# Glycine max A0A0R4J309 60S ribosomal protein L21

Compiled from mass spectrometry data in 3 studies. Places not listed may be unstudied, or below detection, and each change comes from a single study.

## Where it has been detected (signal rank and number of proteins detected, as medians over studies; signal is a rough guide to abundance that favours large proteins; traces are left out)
  seed | #320 of 3500 (1 study)
  alternative protein food | #390 of 4300 (1 study)
  leaf | #510 of 7200 (1 study)